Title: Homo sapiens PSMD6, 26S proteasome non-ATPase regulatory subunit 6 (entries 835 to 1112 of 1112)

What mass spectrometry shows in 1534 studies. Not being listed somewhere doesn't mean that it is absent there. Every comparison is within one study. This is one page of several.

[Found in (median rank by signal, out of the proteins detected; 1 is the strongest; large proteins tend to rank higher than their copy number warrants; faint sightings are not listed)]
- Huh-7 Lunet cells; no. 1400 of 2700 (1 study)
- thyroid; no. 1200 of 1900 (1 study)
- ovary; no. 1700 of 3600 (2 studies, 1300 to 2000)
- synovial membrane; no. 2300 of 7000 (1 study)
- medulla oblongata; no. 1500 of 2900 (1 study)
- spleen; no. 1600 of 3200 (1 study)
- prostate; no. 1400 of 2500 (3 studies, 1300 to 1600)
- brainstem; no. 1800 of 4000 (1 study)
- sputum; no. 1400 of 2200 (2 studies, 1100 to 1600)
- trigeminal ganglion; no. 1400 of 2300 (1 study)
- bile duct; no. 2100 of 4600 (1 study)
- urinary bladder; no. 2100 of 4600 (1 study)
- CHME3 cells; no. 2000 of 3800 (1 study)
- motor cortex; no. 1800 of 3000 (1 study)
- parietal cortex; no. 2000 of 3700 (1 study)
- occipital cortex; no. 2100 of 3800 (1 study)
- melanoma tumor; no. 1900 of 2700 (1 study)
- aortic valve; no. 2200 of 3800 (1 study)

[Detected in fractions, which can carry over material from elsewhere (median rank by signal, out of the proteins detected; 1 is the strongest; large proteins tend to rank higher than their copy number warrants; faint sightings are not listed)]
- fetal cortex cerebroids, insoluble extracellular matrix fraction; no. 130 of 2500 (1 study)
- HT-1197 cells, amyloid fraction; no. 140 of 1500 (1 study)
- Expi293F cells, extracellular vesicles; no. 230 of 2900 (1 study)
- K562 cells, NP-40-soluble fraction; no. 320 of 5400 (1 study)
- KE-37 cells, centrosomes; no. 250 of 3000 (1 study)
- MCF7 cells, cytosol; no. 130 of 810 (1 study)
- breast fibroblasts, extracellular vesicles; no. 160 of 1100 (1 study)
- HIPEC cells, extracellular vesicles (Homo sapiens with Human betaherpesvirus 5); no. 230 of 2300 (1 study)
- MT-2 cells, culture medium (Homo sapiens with human T-lymphotropic virus 1); no. 140 of 830 (1 study)
- MDS-L cells, nucleus; no. 250 of 2400 (1 study)
- HEK293F cells, cytoplasm; no. 390 of 5700 (1 study)
- melanoma cells, 40S ribosomal subunits; no. 110 of 460 (1 study)
- LNCaP cells, extracellular vesicles; no. 340 of 3800 (1 study)
- DiFi cells, extracellular nanoparticles; no. 200 of 1300 (1 study)
- IMR-90 cells, soluble fraction; no. 480 of 7100 (1 study)
- iPSC-derived cortical neurons, insoluble fraction; no. 330 of 3200 (1 study)
- red blood cells, membranes; no. 190 of 1100 (1 study)
- P493-6 cells, membranes; no. 310 of 2700 (1 study)
- HEK293 cells, cytosol; no. 350 of 3500 (1 study)
- RT4 cells, amyloid fraction; no. 220 of 1300 (1 study)
- HIPEC cells, extracellular vesicles; no. 310 of 2200 (1 study)
- BEAS-2B cells, cytoplasm; no. 400 of 3800 (1 study)
- AC16 cells, extracellular vesicles; no. 300 of 2000 (1 study)
- breast adipose tissue, extracellular vesicles; no. 320 of 2300 (1 study)
- H1975 cells, culture medium; no. 240 of 1200 (1 study)
- SH-SY5Y cells, extracellular neuromelanin-like granules; no. 300 of 1900 (1 study)
- SW480 cells, extracellular vesicles; no. 320 of 2000 (1 study)
- HEK293T cells, extracellular vesicles; no. 330 of 2100 (2 studies, 320 to 340)
- endothelial cells, extracellular vesicles; no. 240 of 1100 (1 study)
- naive pluripotent stem cells, chromatin; no. 550 of 5600 (1 study)
- MDA-MB-231 cells, cytosol; no. 480 of 4200 (1 study)
- Jurkat cells, extracellular vesicles; no. 420 of 3100 (2 studies, 380 to 460)
- SK-OV-3 cells, extracellular vesicles; no. 260 of 1200 (1 study)
- HUVEC, culture medium; no. 420 of 3100 (1 study)
- HEK293T cells, microsomes; no. 610 of 6400 (1 study)
- brain microvascular endothelial cells, extracellular vesicles; no. 360 of 2200 (2 studies, 260 to 470)
- HEK293T cells, FUS droplets; no. 380 of 2400 (1 study)
- HEK293 cells, polysome fractions 9-10; no. 420 of 2900 (1 study)
- K562 cells, extracellular vesicles; no. 330 of 1700 (2 studies, 310 to 340)
- HEK293 cells, soluble fraction; no. 540 of 4300 (1 study)
- MIHA cells, extracellular vesicles; no. 350 of 1800 (1 study)
- brain microvascular endothelial cells, extracellular vesicles (Homo sapiens with Escherichia coli); no. 300 of 1200 (1 study)
- C-33 A cells, cytoplasm; no. 410 of 2300 (1 study)
- iPSC-derived motor neurons, synaptosomes; no. 490 of 3300 (1 study)
- SHEP21N cells, membranes; no. 490 of 3200 (1 study)
- MHCCLM3 cells, extracellular vesicles; no. 340 of 1500 (1 study)
- HCT116 cells, cytoplasm; no. 490 of 3000 (2 studies, 450 to 530)
- kidney organoids, cellular fraction; no. 580 of 4100 (1 study)
- virions (Human betaherpesvirus 5 with Homo sapiens); no. 440 of 2300 (2 studies, 320 to 550)
- LS1034 cells, culture medium; no. 700 of 5700 (1 study)
- MHCC97L cells, extracellular vesicles; no. 360 of 1500 (1 study)
- MOLM-14 cells, extracellular vesicles; no. 500 of 2800 (1 study)
- U937 cells, culture medium; no. 430 of 2100 (1 study)
- MDA-MB-231 cells, culture medium; no. 510 of 2800 (2 studies, 420 to 590)
- spinal cord, synaptoneurosomes; no. 720 of 5500 (1 study)
- MCF-7 cells, extracellular vesicles; no. 440 of 2100 (3 studies, 320 to 520)
- MDA-MB-231 cells, sheddome supernatant; no. 440 of 2100 (1 study)
- circulating angiogenic cells, culture medium; no. 330 of 1100 (1 study)
- HEK293T cells, REEP5-positive ER membrane vesicles; no. 600 of 3700 (1 study)
- MM.1S cells, cell surface; no. 540 of 2900 (1 study)
- HBEC34-KT cells, culture medium; no. 710 of 5000 (1 study)
- K562 cells, lysosomal insoluble fraction; no. 600 of 3600 (1 study)
- vascular smooth muscle cells, extracellular vesicles; no. 620 of 3900 (1 study)
- kidney organoids, extracellular matrix; no. 600 of 3500 (1 study)
- MEG-01 cells, secretome; no. 490 of 2300 (1 study)
- foreskin fibroblasts, nucleus; no. 690 of 4500 (1 study)
- RKO cells, culture medium; no. 490 of 2200 (1 study)
- HEK293 cells, culture medium; no. 530 of 2500 (1 study)
- primary NK cells, extracellular vesicles; no. 440 of 1700 (1 study)
- MIA PaCa-2 cells, membranes; no. 510 of 2300 (1 study)
- pancreatic cancer cell lines, culture medium; no. 680 of 4100 (1 study)
- myotubes, culture medium; no. 530 of 2500 (1 study)
- 16HBE14o- cells, microvesicles; no. 660 of 3800 (1 study)
- AMO-1 cells, cell surface; no. 550 of 2600 (3 studies, 310 to 830)
- fetal cortex cerebroids, cellular CHAPS-soluble fraction; no. 560 of 2700 (1 study)
- HEK293F cells, nucleus; no. 780 of 5100 (1 study)
- MDA-MB-468 cells, culture medium; no. 540 of 2400 (1 study)
- PC-3 cells, extracellular vesicles; no. 660 of 3600 (1 study)
- MDA-MB-231 cells, nucleus; no. 750 of 4600 (1 study)
- colorectal cancer cell lines, culture medium; no. 710 of 4100 (1 study)
- ASC52telo cells, extracellular vesicles; no. 680 of 3700 (1 study)
- fibroblasts, cytosol; no. 910 of 6100 (1 study)
- HCT116 cells, extracellular vesicles; no. 500 of 1800 (1 study)
- liver, microsomes; no. 740 of 3800 (1 study)
- Huh7 cells, cytoplasm; no. 910 of 5700 (1 study)
- IMR-90 cells, insoluble fraction; no. 1000 of 7300 (1 study)
- HCT116 cells, nucleus; no. 720 of 3500 (3 studies, 250 to 1300)
- cancer-associated fibroblasts, culture medium; no. 780 of 4100 (1 study)
- glioblastoma cells, culture medium; no. 580 of 2300 (1 study)
- lung cancer cell lines, culture medium; no. 790 of 4100 (1 study)
- engineered vascular tissue, ECM-enriched extract (guanidine); no. 1100 of 7800 (1 study)
- MIA PaCa-2 cells, culture medium; no. 630 of 2600 (2 studies, 610 to 650)
- HEK293F cells, cytosol; no. 680 of 2900 (1 study)
- iPSC-derived cardiac fibroblast matrix, decellularized extracellular matrix; no. 960 of 5700 (1 study)
- SUIT-2 cells, culture medium; no. 560 of 1900 (1 study)
- MDA-MB-231 cells, membranes; no. 850 of 4300 (1 study)
- pancreatic stellate cells, culture medium; no. 590 of 2100 (1 study)
- fibroblasts, cytosol (Homo sapiens with Murine respirovirus); no. 1000 of 5900 (1 study)
- HCT116 cells, culture medium; no. 640 of 2400 (1 study)
- BLaER1 cells, chromatin; no. 910 of 4800 (1 study)
- hippocampus, lysis buffer extract; no. 870 of 4300 (1 study)
- Caco-2 cells, culture medium; no. 620 of 2200 (1 study)
- engineered vascular tissue, soluble extract; no. 1200 of 8100 (1 study)
- brain white matter, myelin; no. 910 of 4600 (1 study)
- U2OS cells, mitochondria-enriched membranes; no. 840 of 3900 (1 study)
- fetal cortex cerebroids, soluble ECM fraction; no. 720 of 2800 (1 study)
- L363 cells, cell surface; no. 740 of 3000 (1 study)
- SW480 cells, culture medium; no. 840 of 3700 (2 studies, 600 to 1100)
- pancreatic ductal adenocarcinoma cells, secretome; no. 800 of 3100 (1 study)
- iPSC-derived astrocytes, extracellular vesicles (Homo sapiens with JC polyomavirus); no. 870 of 3600 (1 study)
- virions (Zaire ebolavirus with Homo sapiens); no. 850 of 3300 (1 study)
- PANC-1 cells, culture medium; no. 790 of 2800 (1 study)
- foreskin fibroblasts, cytoplasm; no. 1200 of 5900 (1 study)
- HNSCC cell lines, culture medium; no. 820 of 3000 (1 study)
- retina, lysis buffer extract; no. 1000 of 4400 (1 study)
- pancreatic cancer cell lines, nucleus; no. 810 of 2800 (1 study)
- umbilical vein endothelial cells, mitochondria; no. 820 of 2900 (1 study)
- metastatic melanoma tissue, extracellular vesicles; no. 1200 of 6000 (1 study)
- U2OS cells, nucleus; no. 870 of 3100 (1 study)
- LAPC-4 cells, extracellular vesicles; no. 1200 of 5600 (1 study)
- K562 cells, lysosomes; no. 970 of 3700 (1 study)
- 16HBE14o- cells, microvesicles (Homo sapiens with Mycobacteroides abscessus); no. 1100 of 4500 (1 study)
- iPSC-derived astrocytes, extracellular vesicles; no. 990 of 3600 (1 study)
- SU-DHL-5 cells, chromatin; no. 960 of 3400 (1 study)
- RPMI 8226 cells, cell surface; no. 970 of 3400 (1 study)
- hippocampus, RIPA buffer extract; no. 1100 of 4200 (1 study)
- cerebral cortex, microvessels; no. 1300 of 6100 (1 study)
- cerebral cortex, synaptoneurosomes; no. 1300 of 5400 (1 study)
- nasal epithelial cells, mucus; no. 1100 of 4000 (1 study)
- bronchial epithelial cells, mucus; no. 1100 of 4000 (1 study)
- rhabdomyosarcoma cells, membranes; no. 1200 of 4500 (1 study)
- neuroblastoma xenograft, plasma membrane; no. 1200 of 4300 (1 study)
- retina, RIPA buffer extract; no. 1300 of 4600 (1 study)
- fibroblasts, nucleus (Homo sapiens with Murine respirovirus); no. 1700 of 6600 (1 study)
- fibroblasts, nucleus; no. 1700 of 6600 (1 study)
- NB-EBC1 cells, plasma membrane; no. 1500 of 5000 (1 study)
- NGP cells, plasma membrane; no. 1600 of 5500 (1 study)
- A549 cells, late endosomes (Homo sapiens with Influenza A virus); no. 1900 of 7200 (1 study)
- angular gyrus, sarkosyl-insoluble fraction; no. 2100 of 7500 (1 study)
- glioblastoma cells, mitochondria-associated membranes; no. 2200 of 7500 (1 study)
- A549 cells, early endosomes (Homo sapiens with Influenza A virus); no. 2200 of 7400 (1 study)

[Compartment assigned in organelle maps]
- proteasome; U2OS cells, Flp-In 293 cells, HEK293 cells, iPSC-CMs, CFBE41o- cells, A549 cells

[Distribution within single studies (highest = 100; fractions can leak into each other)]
- HBMEC/ciB cells plasma membrane 100, HBMEC/ciB cells crude membranes 84, hCMEC/D3 cells plasma membrane 42, hCMEC/D3 cells crude membranes 35
- BV-173 cells cell surface 100, KOPN-8 cells cell surface 87, REH cells cell surface 81, EBV B lymphoblastoid cells cell surface 73, down to SEM cells cell surface 48
- HuH-6 cells 100, SNU-182 cells 88, PLC/PRF/5 cells 84, HLE cells 83, down to PH5CH hepatocytes 49
- SW1990 cells 100, MIA PaCa-2 cells 76, HPAC cells 63, AsPC-1 cells 63, down to Panc 10.05 cells 57
- Huh-6 cells 100, SNU-182 cells 88, PLC/PRF/5 cells 84, HLE cells 83, down to PH5CH-LTm cells 41
- GIN31 cells 100, GIN8 cells 68, astrocytes 51, GIN28 cells 43
- SK-OV-3 cells 100, JHOC-5 cells 80, ES-2 cells 73, NIH:OVCAR-3 cells 70, down to KURAMOCHI cells 47
- reticulocytes 100, red blood cells 62, bone marrow reticulocytes 28
- fractions of neural stem cells: cytosol 100, whole 96, nucleus 28

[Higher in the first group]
- human 22Rv1 prostate cancer cells | PeS-9 (4 µM, 48 h) vs DMSO vehicle | 2.1x (n=3)
- primary B cells isolated from human peripheral blood and cultured | EBV infection (14 days) vs uninfected | 1.8x (n=3)
- primary B cells isolated from human peripheral blood and cultured | EBV infection (28 days) vs uninfected | 1.5x (n=3)
- human Calu-3 cells | SARS-CoV-2 infection (24 h) vs mock | 1.3x (n=3)
- extracellular vesicles isolated from the interstitium of human colon tissue | colon tumour vs non-tumour mucosa | 2.2x (n=10)
- esophageal epithelial biopsies from adults | eosinophilic esophagitis vs healthy control | 2.1x (n=10)
- crude chromatin fraction of human HEK293 cells | heat shock vs control | 3.9x (n=3)
- crude chromatin fraction of human HEK293 cells | heat shock followed by recovery vs control | 3.4x (n=3)
- urea-soluble insoluble fraction of human HEK293 cells transfected with huntingtin exon 1 constructs | Httex1 72Q-GFP vs GFP alone | 10x (n=3)
- mitochondria isolated from human HEK293 cells | MG132 vs untreated, in wild type | 1.5x (n=3)
- mitochondria isolated from human HEK293 cells | GTPBP8 knockout vs wild type | 1.7x (n=3)
- human HEK293T cells | MG132 vs DMSO in cysteine-free medium | 1.9x (n=4)
- day-12 induced neurons derived from human H9 embryonic stem cells | ATG12 knockout vs wild type | 1.5x (n=3)
- human KOLF2.1J iPSCs differentiated into neurons in culture | day 10 of neuronal differentiation vs undifferentiated iPSCs | 1.5x (n=5)
- human KOLF2.1J iPSCs differentiated into neurons in culture | day 14 of neuronal differentiation vs undifferentiated iPSCs | 1.6x (n=5)
- human KOLF2.1J iPSCs differentiated into neurons in culture | day 21 of neuronal differentiation vs undifferentiated iPSCs | 1.5x (n=5)
- human K562 chronic myeloid leukemia cells and their imatinib-resistant derivative ImR | imatinib-resistant ImR vs parental K562, both drug-free | 1.9x (n=4)
- immortalized human KM155C25 skeletal muscle satellite cells | differentiation day 4 (96 h) vs proliferating myoblasts (day -1) | 1.3x (n=3)
- human MCF-7 breast cancer cells | FGF2 (24 h) vs control | 1.9x (n=3)
- human MCF-7 breast cancer cells | FGF4 (24 h) vs control | 2x (n=3)
- mitochondria isolated from human MOLM-13 Cas9-expressing leukemia cells | COX4I1 sgRNA vs control sgRNA | 1.3x (n=3)
- FFPE salivary gland tissue from patients | salivary duct carcinoma vs non-tumoral tissue | 4.1x (n=3)
- full-thickness skin biopsies from leg wounds of healthy older adults | 2 days after wounding vs 1 day after wounding | 1.4x (n=14)
- full-thickness skin biopsies from leg wounds of healthy older adults | 7 days after wounding vs 1 day after wounding | 1.4x (n=14)
- sonicate fluid from arthroplasty components removed at revision surgery from people | periprosthetic joint infection vs non-infectious arthroplasty failure | 1.7x (n=24)

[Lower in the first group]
- human bone marrow reticulocytes vs human circulating reticulocytes isolated from peripheral blood | bone marrow (immature) reticulocytes vs circulating reticulocytes | 3.7x (n=4)
- primary chronic lymphocytic leukemia B cells from peripheral blood of patients, cultured ex vivo | 12 h after BCR stimulation vs before stimulation | 1.6x (n=6)
- secreted proteins in conditioned medium of cultured human cells | STM METTL3 inhibitor vs DMSO | 1.4x (n=4)
- esophageal biopsies from humans | Barrett's esophagus vs normal esophagus | 2.3x (n=5)
- human HEK293T cells | cPDS vs untreated | 1.5x (n=5)
- human HMC3 microglial cells | narciclasine (24 h) vs DMSO | 1.7x (n=3)
- human HMC3 microglial cells | Torin2 (24 h) vs DMSO | 1.6x (n=3)
- human iPSC-derived NGN2-induced glial-free excitatory neurons (igNeurons) differentiated from iPSCs | day 15 vs day 9 of differentiation | 1.7x (n=3)
- human iPSC-derived NGN2-induced glial-free excitatory neurons (igNeurons) differentiated from iPSCs | day 40 neurons vs undifferentiated iPSCs | 1.7x (n=3)
- human NGN3-inducible iPSC-derived neurons (NGN3m line) differentiated in culture | day 5 vs day 3 of doxycycline-induced NGN3 differentiation | 1.8x (n=3)
- human Ff-I01 iPSCs differentiated into hepatocyte-like cells in 2D culture | day 11 of differentiation vs day 0 iPSCs | 1.4x (n=3)
- human Ff-I01 iPSCs differentiated into hepatocyte-like cells in 2D culture | day 13 of differentiation vs day 0 iPSCs | 1.6x (n=3)
- human Ff-I01 iPSCs differentiated into hepatocyte-like cells in 2D culture | day 17 of differentiation vs day 0 iPSCs | 1.7x (n=2)
- neural progenitor cells differentiated from human induced pluripotent stem cells vs human induced pluripotent stem cells | neural progenitor cells vs pluripotent stem cells | 1.8x (n=6)
- culture supernatant of human N/TERT keratinocytes grown on fibronectin | HPV8-E7 wild type vs empty vector | quantified only in empty vector (n=6)
- human erythrocytes isolated from peripheral blood vs human circulating reticulocytes isolated from peripheral blood | erythrocytes vs circulating reticulocytes | 1.6x (n=4)
- culture supernatant of human THP-1 cells | TNF plus cycloheximide (24 h) vs before treatment | 2.7x (n=4)

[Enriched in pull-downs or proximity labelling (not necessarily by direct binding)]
- anti-FLAG pull-downs from human 293GP cells | FLAG-RSK3 pull-down vs empty FLAG vector pull-down | quantified only in FLAG-RSK3 (n=3)
- anti-HA pull-downs from human A549 cells constitutively expressing HA-tagged proteins | HA-ATL3 pull-down vs HA tag alone, mock-infected | 2.3x (n=4)
- anti-HA pull-downs from human A549 cells expressing HA-tagged viral proteins | HA-SARS-CoV ORF3b pull-down vs control pull-down | 2.3x (n=4)
- anti-FLAG pull-downs from human HAP1 cells | HDAC1-FLAG pull-down vs control pull-down | 3.5x (n=3)
- streptavidin pull-downs from human HCT116 cells | PSMB4-tagged pull-down vs untagged wild-type control, not crosslinked | 120x (n=3)
- streptavidin pull-downs from human HCT116 cells | RPN11-tag pull-down vs untagged wild-type control, both crosslinked | 130x (n=2)
- streptavidin pull-downs from human HCT116 cells | RPN11-biotin pull-down vs untagged wild-type control, not crosslinked | 1200x (n=2)
- streptavidin pull-downs from human HCT116 cells | RPN1-biotin pull-down vs untagged wild-type control, not cross-linked | 2400x (n=2)
- streptavidin pull-downs from in situ SDA-photo-crosslinked human HCT116 cells | biotin-tagged PSMB4 pull-down vs untagged wild-type control, both crosslinked | 55x (n=3)
- affinity enrichments from human HEK293 cell extracts | ubiquitin bait vs empty beads | 28x (n=3)
- affinity enrichments from human HEK293 cell extracts | pS65-ubiquitin bait vs empty beads | 6.6x (n=3)
- affinity enrichments from human HEK293 cell extracts | non-hydrolyzable pS65-ubiquitin bait vs empty beads | 9.5x (n=3)
- streptavidin pull-downs of biotinylated proteins from human HEK293 (Flp-In T-REx) cells expressing PSMA4-miniTurbo vs streptavidin pull-downs of biotinylated proteins from human HEK293 (Flp-In T-REx) cells expressing miniTurbo alone | PSMA4-miniTurbo pull-down vs miniTurbo-only control pull-down, both untreated | 8.4x (n=4)
- streptavidin pull-downs of probe-labeled proteins from HEK293 cell lysate | 10 µM P4:30 probe vs DMSO without probe | 2.3x (n=4, technical repeats)
- APEX2 proximity-labelling streptavidin pull-downs from human HEK293 Flp-In T-REx cells | APEX2-ULK1 vs APEX2 alone, both with FIP200 siRNA | 2.4x (n=3)
- anti-HA pull-downs from human HEK293T cells transiently transfected with plasmid | HA-ACKR3 pull-down vs empty plasmid mock pull-down | 21x (n=3)
- anti-FLAG Virotrap particle pull-downs from human HEK293T cells | mature ISG15 bait vs eDHFR bait, both with interferon-α for 24 h | 2.9x (n=4)
- anti-FLAG Virotrap particle pull-downs from human HEK293T cells | non-conjugatable ISG15 bait vs eDHFR bait, both with interferon-α for 24 h | 2.9x (n=4)
- anti-FLAG Virotrap particle pull-downs from human HEK293T cells | ISG15 precursor bait vs eDHFR bait, both with interferon-α for 24 h | 2.6x (n=4)
- Strep-Tactin pull-downs from human HEK293T cell lysate | ubiquitin pull-down vs empty beads | 25x (n=3)
- Strep-Tactin pull-downs from human HEK293T whole cell extract | Strep-tagged ubiquitin pull-down vs empty beads | 25x (n=3)
- anti-GFP pull-downs from human HEK293T cells transiently expressing GFP-fusion proteins | GFP-TRIB2 pull-down vs GFP alone | 11x (n=3)
- streptavidin pull-downs from human HEK293T (Flp-In T-REx 293) cells with tetracycline-induced expression of the biotin ligase BirA*, grown with biotin | PSMA4-BirA* pull-down vs BirA* alone | 3.8x (n=4)
- streptavidin pull-downs from human HEK293T (Flp-In T-REx 293) cells with tetracycline-induced expression of the biotin ligase BirA*, grown with biotin | PSMC2-BirA* pull-down vs BirA* alone | 7.4x (n=4)
- anti-FLAG pull-downs from human HEK293T cells transfected with FLAG-tagged YARS1 vs anti-FLAG pull-downs from human HEK293T cells transfected with FLAG tag only | FLAG-YARS1 pull-down vs FLAG tag alone | quantified only in FLAG-YARS1 (n=3)
- Virotrap particle anti-FLAG pull-downs from human HEK293T cells | UBXN6 full-length pull-down vs eDHFR control | 2x (n=3)
- Virotrap particle anti-FLAG pull-downs from human HEK293T cells | ZFAND1 full-length pull-down vs eDHFR control | 4.4x (n=3)
- Virotrap particle anti-FLAG pull-downs from human HEK293T cells | ZFAND1 N-terminal proteoform pull-down vs eDHFR control | 3.3x (n=3)
- anti-EGFP pull-downs from human HEK293T cells | EGFP-SEPT6 with RID-CA pull-down vs empty vector control | quantified only in SEPT6 + RID-CA (n=3)
- Strep-Tactin XT pull-downs from human HEK293T cell lysate | E6AP-Ub conjugate pull-down vs empty beads | quantified only in E6AP-Ub bait (n=3)
- Strep-Tactin pull-downs from human HEK293T cells | AKAP2 pull-down vs empty vector pull-down | quantified only in AKAP2 bait (n=3)
- anti-GFP pull-downs from human HEK293T cells transfected with GFP constructs | BBS4-GFP pull-down vs GFP alone | 5.7x (n=4)
- anti-GFP pull-downs from human HEK293T cells transfected with GFP constructs | BBS6-GFP pull-down vs GFP alone | 7.6x (n=4)
- anti-HA pull-downs from human HepG2-NTCP cells transfected with empty vector or HA-tagged hepatitis B virus core protein | HBc-HA pull-down vs empty vector control pull-down | 34x (n=3)
- RNA-binding protein pull-downs from human Jurkat T cells co-incubated with EVs from RBE cells | EV RNA-tagged pull-down vs control, 1 h co-incubation | 3x (n=3)
- RNA-binding protein pull-downs from human Jurkat T cells co-incubated with EVs from RBE cells | EV RNA-tagged pull-down vs control, 3 h co-incubation | 7.1x (n=3)
- RNA-binding protein pull-downs from human Jurkat T cells co-incubated with EVs from RBE cells | EV RNA-tagged pull-down vs control, 5 h co-incubation | 8x (n=3)
- streptavidin pull-downs of biotinylated proteins from human Jurkat T cells | Kv1.3-TurboID fusion pull-down vs non-TurboID control pull-down | 4.1x (n=3)
- streptavidin pull-downs of biotin-labelled proteins from MALT1-knockout Jurkat cells reconstituted with UltraID constructs | UltraID-MALT1 wild type vs UltraID-P2A-MALT1 control | quantified only in UltraID-MALT1 wt (n=3)
- streptavidin BioID pull-downs from human LX-2 hepatic stellate cells | BirA-TAZ pull-down vs BirA empty | quantified only in BirA-TAZ (n=3)
- affinity enrichments from human SH-SY5Y cell extracts | ubiquitin bait vs empty beads | 30x (n=3)
- anti-HA pull-downs from human SH-SY5Y cells stably expressing HA-FLAG-tagged proteins | HA-FLAG-CCNF pull-down vs HA-FLAG-TBC1D7 pull-down | 2.8x (n=3)
- anti-Myc pull-downs from human U87MG glioblastoma cells transfected with Myc-tagged PKC alpha constructs | Myc-PKC alpha D463H pull-down vs empty vector pull-down | 2.3x (n=3)

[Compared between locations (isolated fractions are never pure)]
- Homo sapiens cardiac progenitor cells extracellular vesicles | P1 subpopulation vs unfractionated bulk sEVs | 1.8x lower (n=4)
- Homo sapiens CD4+ T cells | nucleus vs cytosol, resting cells | 3.2x lower (n=3)
- Homo sapiens CD4+ T cells | membrane/organelle fraction vs cytosol, resting cells | 2x lower (n=3)
- cortical brain tissue of healthy adult humans | isolated cerebral vessels vs bulk cortical tissue | 3.6x higher (n=4)
- Homo sapiens cultured cells | nucleus vs cytoplasm in mock-infected cells | 5x lower (n=4)
- conditioned medium of human DiFi colorectal cancer cells | supermeres vs extracellular vesicle pellet, 2D culture | 11x lower (n=3)
- conditioned medium of human DiFi colorectal cancer cells | supermeres vs extracellular vesicle pellet, 3D culture | 9.9x lower (n=3)
- laser-capture microdissected formalin-fixed lung tissue from humans | fibroblastic foci vs IPF alveoli | 2.4x higher (n=12)
- Homo sapiens foreskin fibroblasts | nuclear vs cytoplasmic fraction, mock-infected | 2.3x higher (n=3)
- Homo sapiens plasma membrane | HBMEC/ciB vs hCMEC/D3 plasma membrane | 2.4x higher (n=3)
- Homo sapiens HEK293F cells | nuclear fraction vs cytoplasmic fraction | 1.8x lower (n=4)
- Homo sapiens | HLE cells vs PH5CH hepatocytes | 1.7x higher (n=3)
- Homo sapiens | HT-29 cells vs iPSCs | 1.5x lower (n=3)
- Homo sapiens | Huh-7 Lunet hepatoma cells vs HEK293 cells | 2.2x lower (n=4)
- Homo sapiens | KURAMOCHI vs NIHOVCAR3 cells | 1.5x lower (n=6)
- Homo sapiens | MCF-7 vs HEK293 cells | 1.6x higher (n=3)
- extracellular vesicles from human MDA-MB-231 breast cancer cells | MoVes vs small EVs | 1.5x lower (n=3)
- human neural stem cells | nucleus vs whole cell input | 3x lower (n=4)
- human neural stem cells | nucleus vs cytosol | 3.3x lower (n=4)
- Homo sapiens | PC3 vs 22RV1 cells, both vehicle controls in full medium | 1.9x higher (n=2)
- human SW480 colorectal cancer cells | small membrane-bound remnants vs cell lysate | 2.5x higher (n=3)
- human SW620 colorectal cancer cells | small extracellular vesicles vs cell lysate | 3.9x lower (n=3)
- human SW620 colorectal cancer cells | large extracellular vesicles vs cell lysate | 2.6x lower (n=3)

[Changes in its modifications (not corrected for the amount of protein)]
- S361 phosphorylation (Q15008): human BL-2 Burkitt lymphoma cells | 30 min anti-IgM stimulation vs unstimulated, both with DMSO solvent | 1.8x lower (n=2)